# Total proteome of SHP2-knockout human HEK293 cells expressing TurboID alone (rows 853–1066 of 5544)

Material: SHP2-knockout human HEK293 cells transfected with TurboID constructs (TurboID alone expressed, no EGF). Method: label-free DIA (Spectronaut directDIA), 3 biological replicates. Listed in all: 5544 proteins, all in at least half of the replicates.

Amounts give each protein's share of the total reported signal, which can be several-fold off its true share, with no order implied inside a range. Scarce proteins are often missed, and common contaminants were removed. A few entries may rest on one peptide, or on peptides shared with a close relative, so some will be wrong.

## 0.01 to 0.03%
Gene,Protein id,Name
ABCB1,P08183,ATP-dependent translocase ABCB1
ABHD10,Q9NUJ1,"Palmitoyl-protein thioesterase ABHD10, mitochondrial"
ACAA2,P42765,"3-ketoacyl-CoA thiolase, mitochondrial"
ACSF2,Q96CM8,"Medium-chain acyl-CoA ligase ACSF2, mitochondrial"
ACTG1,I3L3R2,"\Actin, cytoplasmic 2 (Fragment)\"
AFG3L2,Q9Y4W6,Mitochondrial inner membrane m-AAA protease component AFG3L2
AIMP1,Q12904,Aminoacyl tRNA synthase complex-interacting multifunctional protein 1
AIMP2,Q13155,Aminoacyl tRNA synthase complex-interacting multifunctional protein 2
AIP,O00170,AH receptor-interacting protein
AK4,P27144,"Adenylate kinase 4, mitochondrial"
ALDH3A2,P51648,Aldehyde dehydrogenase family 3 member A2
ANXA11,P50995,Annexin A11
ARCN1,P48444,Coatomer subunit delta
ARL8B,Q9NVJ2,ADP-ribosylation factor-like protein 8B
ARPC2,O15144,Actin-related protein 2/3 complex subunit 2
ATP6V0A1,Q93050,V-type proton ATPase 116 kDa subunit a 1
BLVRA,P53004,Biliverdin reductase A
BOLA2,Q9H3K6,BolA-like protein 2
BRD4,O60885,Bromodomain-containing protein 4
BRIX1,Q8TDN6,Ribosome biogenesis protein BRX1 homolog
CBX3,Q13185,Chromobox protein homolog 3
CCAR1,Q8IX12,Cell division cycle and apoptosis regulator protein 1
CDC37,Q16543,Hsp90 co-chaperone Cdc37
CDK9,P50750,Cyclin-dependent kinase 9
CHCHD2,Q9Y6H1,Coiled-coil-helix-coiled-coil-helix domain-containing protein 2
CHORDC1,Q9UHD1,Cysteine and histidine-rich domain-containing protein 1
CISD2,Q8N5K1,CDGSH iron-sulfur domain-containing protein 2
COA6,Q5JTJ3,Cytochrome c oxidase assembly factor 6 homolog
COPA,P53621,Coatomer subunit alpha
COPB1,P53618,Coatomer subunit beta
COTL1,Q14019,Coactosin-like protein
CPD,O75976,Carboxypeptidase D
CRKL,P46109,Crk-like protein
CSNK2A2,P19784,Casein kinase II subunit alpha'
CTPS1,P17812,CTP synthase 1
CTTN,Q14247,Src substrate cortactin
CZIB,Q9NWV4,CXXC motif containing zinc binding protein
DARS2,Q6PI48,"Aspartate--tRNA ligase, mitochondrial"
DAZAP1,Q96EP5,DAZ-associated protein 1
DDX1,Q92499,ATP-dependent RNA helicase DDX1
DDX19A,Q9NUU7,ATP-dependent RNA helicase DDX19A
DDX42,Q86XP3,ATP-dependent RNA helicase DDX42
DKC1,O60832,H/ACA ribonucleoprotein complex subunit DKC1
DNAJC9,Q8WXX5,DnaJ homolog subfamily C member 9
DNM2,P50570,Dynamin-2
DPP3,Q9NY33,Dipeptidyl peptidase 3
DYNC1LI1,Q9Y6G9,Cytoplasmic dynein 1 light intermediate chain 1
DYNLL1,P63167,"Dynein light chain 1, cytoplasmic"
EIF3M,Q7L2H7,Eukaryotic translation initiation factor 3 subunit M
EMC1,Q8N766,ER membrane protein complex subunit 1
EML4,Q9HC35,Echinoderm microtubule-associated protein-like 4
EPPK1,P58107,Epiplakin
EPS8L2,Q9H6S3,Epidermal growth factor receptor kinase substrate 8-like protein 2
ESYT2,H7BXI1,Extended synaptotagmin-2
EXOSC10,Q01780,Exosome complex component 10
FAF2,Q96CS3,FAS-associated factor 2
FAM120A,Q9NZB2,Constitutive coactivator of PPAR-gamma-like protein 1
FDPS,P14324,Farnesyl pyrophosphate synthase
FIS1,Q9Y3D6,Mitochondrial fission 1 protein
FKBP10,Q96AY3,Peptidyl-prolyl cis-trans isomerase FKBP10
FLOT2,Q14254,Flotillin-2
FXR1,P51114,RNA-binding protein FXR1
G6PD,P11413,Glucose-6-phosphate 1-dehydrogenase
GDI2,P50395,Rab GDP dissociation inhibitor beta
GLOD4,F6TLX2,Glyoxalase domain-containing protein 4
GNAI3,P08754,Guanine nucleotide-binding protein G(i) subunit alpha-3
GNG12,Q9UBI6,Guanine nucleotide-binding protein G(I)/G(S)/G(O) subunit gamma-12
GNPDA1,P46926,Glucosamine-6-phosphate deaminase 1
GNS,P15586,N-acetylglucosamine-6-sulfatase
GPD2,P43304,"Glycerol-3-phosphate dehydrogenase, mitochondrial"
GPX1,P07203,Glutathione peroxidase 1
GRPEL1,Q9HAV7,"GrpE protein homolog 1, mitochondrial"
GRSF1,Q12849,G-rich sequence factor 1
GSPT1,P15170,Eukaryotic peptide chain release factor GTP-binding subunit ERF3A
GSTM2,P28161,Glutathione S-transferase Mu 2
H1-3,P16402,Histone H1.3
HLA-A,P04439,"HLA class I histocompatibility antigen, A alpha chain"
ISOC2,Q96AB3,Isochorismatase domain-containing protein 2
ITPA,Q9BY32,Inosine triphosphate pyrophosphatase
KEAP1,Q14145,Kelch-like ECH-associated protein 1
KIFBP,Q96EK5,KIF-binding protein
KPNA3,O00505,Importin subunit alpha-4
KPNA4,O00629,Importin subunit alpha-3
LARP1,Q6PKG0,La-related protein 1
LARS1,Q9P2J5,"Leucine--tRNA ligase, cytoplasmic"
LIMA1,Q9UHB6,LIM domain and actin-binding protein 1
LIN7A,O14910,Protein lin-7 homolog A
LMAN2,Q12907,Vesicular integral-membrane protein VIP36
LMF2,Q9BU23,Lipase maturation factor 2
LYAR,Q9NX58,Cell growth-regulating nucleolar protein
MAP2K2,P36507,Dual specificity mitogen-activated protein kinase kinase 2
MAP4,P27816,Microtubule-associated protein 4
MAPK3,P27361,Mitogen-activated protein kinase 3
MBOAT7,Q96N66,Membrane-bound acylglycerophosphatidylinositol O-acyltransferase MBOAT7
MCCC2,Q9HCC0,"Methylcrotonoyl-CoA carboxylase beta chain, mitochondrial"
MESD,Q14696,LRP chaperone MESD
MOGS,Q13724,Mannosyl-oligosaccharide glucosidase
MRPL37,Q9BZE1,Large ribosomal subunit protein mL37
MRPL4,Q9BYD3,Large ribosomal subunit protein uL4m
MRPS21,P82921,Small ribosomal subunit protein bS21m
MRPS22,P82650,Small ribosomal subunit protein mS22
MRPS7,Q9Y2R9,Small ribosomal subunit protein uS7m
MSH6,P52701,DNA mismatch repair protein Msh6
MTDH,Q86UE4,Protein LYRIC
MTX2,O75431,Metaxin-2
MYO6,A0A0A0MRM8,Unconventional myosin-VI
NARS1,O43776,"Asparagine--tRNA ligase, cytoplasmic"
NASP,P49321,Nuclear autoantigenic sperm protein
NDUFA10,O95299,"NADH dehydrogenase [ubiquinone] 1 alpha subcomplex subunit 10, mitochondrial"
NDUFB3,O43676,NADH dehydrogenase [ubiquinone] 1 beta subcomplex subunit 3
NDUFB4,O95168,NADH dehydrogenase [ubiquinone] 1 beta subcomplex subunit 4
NDUFS1,P28331,"NADH-ubiquinone oxidoreductase 75 kDa subunit, mitochondrial"
NOC2L,Q9Y3T9,Nucleolar complex protein 2 homolog
NOMO3/NOMO2,P69849,BOS complex subunit NOMO3
NUP205,Q92621,Nuclear pore complex protein Nup205
NUP50,Q9UKX7,Nuclear pore complex protein Nup50
NUP54,Q7Z3B4,Nucleoporin p54
NUP58,Q9BVL2,Nucleoporin p58/p45
NUP88,Q99567,Nuclear pore complex protein Nup88
OAT,P04181,"Ornithine aminotransferase, mitochondrial"
PACSIN2,Q9UNF0,Protein kinase C and casein kinase substrate in neurons protein 2
PDK3,Q15120,"[Pyruvate dehydrogenase (acetyl-transferring)] kinase isozyme 3, mitochondrial"
PFN2,G5E9Q6,Profilin
PGM1,P36871,Phosphoglucomutase-1
PGM3,O95394,Phosphoacetylglucosamine mutase
PGRMC1,O00264,Membrane-associated progesterone receptor component 1
PHF5A,Q7RTV0,PHD finger-like domain-containing protein 5A
PITPNB,P48739,Phosphatidylinositol transfer protein beta isoform
PITRM1,Q5JRX3,"Presequence protease, mitochondrial"
PLIN3,O60664,Perilipin-3
PLP2,Q04941,Proteolipid protein 2
PNN,Q9H307,Pinin
PNPT1,Q8TCS8,"Polyribonucleotide nucleotidyltransferase 1, mitochondrial"
POLR2E,P19388,"DNA-directed RNA polymerases I, II, and III subunit RPABC1"
PQBP1,O60828,Polyglutamine-binding protein 1
PRMT5,O14744,Protein arginine N-methyltransferase 5
PRPF40A,O75400,Pre-mRNA-processing factor 40 homolog A
PRRC2A,P48634,Protein PRRC2A
PRSS1/PRSS2/PRSS3P2,P07477,Serine protease 1
PSAT1,Q9Y617,Phosphoserine aminotransferase
PSMB3,P49720,Proteasome subunit beta type-3
PSMC6,P62333,26S proteasome regulatory subunit 10B
PSMD10,O75832,26S proteasome non-ATPase regulatory subunit 10
PSMD4,P55036,26S proteasome non-ATPase regulatory subunit 4
PSME3,P61289,Proteasome activator complex subunit 3
PYCR2,Q96C36,Pyrroline-5-carboxylate reductase 2
PYGB,P11216,"Glycogen phosphorylase, brain form"
PYGL,P06737,"Glycogen phosphorylase, liver form"
PYM1,Q9BRP8,Partner of Y14 and mago
QARS1,P47897,Glutamine--tRNA ligase
RAB13,P51153,Ras-related protein Rab-13
RAB21,Q9UL25,Ras-related protein Rab-21
RAD50,Q92878,DNA repair protein RAD50
RAE1,P78406,mRNA export factor RAE1
RALB,P11234,Ras-related protein Ral-B
RCC1,P18754,Regulator of chromosome condensation
RFC2,P35250,Replication factor C subunit 2
RHOG,P84095,Rho-related GTP-binding protein RhoG
RHOT2,Q8IXI1,Mitochondrial Rho GTPase 2
RNPEP,Q9H4A4,Aminopeptidase B
RRM2,P31350,Ribonucleoside-diphosphate reductase subunit M2
RTRAF,Q9Y224,"RNA transcription, translation and transport factor protein"
SAR1B,Q9Y6B6,Small COPII coat GTPase SAR1B
SARS1,P49591,"Serine--tRNA ligase, cytoplasmic"
SARS2,Q9NP81,"Serine--tRNA ligase, mitochondrial"
SCAMP3,O14828,Secretory carrier-associated membrane protein 3
SCARB2,Q14108,Lysosome membrane protein 2
SEC31A,O94979,Protein transport protein Sec31A
SEH1L,Q96EE3,Nucleoporin SEH1
SENP3,Q9H4L4,Sentrin-specific protease 3
SEPTIN6,Q14141,Septin-6
SERPINB6,P35237,Serpin B6
SF3B2,Q13435,Splicing factor 3B subunit 2
SF3B4,Q15427,Splicing factor 3B subunit 4
SLC25A13,Q9UJS0,"Electrogenic aspartate/glutamate antiporter SLC25A13, mitochondrial"
SLC3A2,P08195,Amino acid transporter heavy chain SLC3A2
SMAP,O00193,Small acidic protein
SMARCC2,Q8TAQ2,SWI/SNF complex subunit SMARCC2
SMC1A,Q14683,Structural maintenance of chromosomes protein 1A
SNRPA1,P09661,U2 small nuclear ribonucleoprotein A'
SNRPB/SNRPN,P14678,Small nuclear ribonucleoprotein-associated proteins B and B'
SNRPD3,P62318,Small nuclear ribonucleoprotein Sm D3
SNX5,Q9Y5X3,Sorting nexin-5
SPAG9,O60271,C-Jun-amino-terminal kinase-interacting protein 4
SPCS2,Q15005,Signal peptidase complex subunit 2
SPCS3,P61009,Signal peptidase complex subunit 3
SRM,P19623,Spermidine synthase
SRPK1,Q96SB4,SRSF protein kinase 1
SRRM1,Q8IYB3,Serine/arginine repetitive matrix protein 1
SRSF5,Q13243,Serine/arginine-rich splicing factor 5
SUPT16H,Q9Y5B9,FACT complex subunit SPT16
TACO1,Q9BSH4,Translational activator of cytochrome c oxidase 1
TES,Q9UGI8,Testin
TLN1,Q9Y490,Talin-1
TMED9,Q9BVK6,Transmembrane emp24 domain-containing protein 9
TRA2B,P62995,Transformer-2 protein homolog beta
TRIM25,Q14258,E3 ubiquitin/ISG15 ligase TRIM25
TTLL12,Q14166,Tubulin--tyrosine ligase-like protein 12
TUBB3,Q13509,Tubulin beta-3 chain
TYMS,P04818,Thymidylate synthase
UBE2K,P61086,Ubiquitin-conjugating enzyme E2 K
UBTF,P17480,Nucleolar transcription factor 1
UBXN4,Q92575,UBX domain-containing protein 4
UGGT1,Q9NYU2,UDP-glucose:glycoprotein glucosyltransferase 1
UMPS,P11172,Uridine 5'-monophosphate synthase
UPF1,Q92900,Regulator of nonsense transcripts 1
UQCRB,P14927,Cytochrome b-c1 complex subunit 7
USO1,O60763,General vesicular transport factor p115
USP14,P54578,Ubiquitin carboxyl-terminal hydrolase 14
VARS1,P26640,Valine--tRNA ligase
XRN2,Q9H0D6,5'-3' exoribonuclease 2
YARS1,P54577,"Tyrosine--tRNA ligase, cytoplasmic"
ZNF207,O43670,BUB3-interacting and GLEBS motif-containing protein ZNF207
ZNF512,Q96ME7,Zinc finger protein 512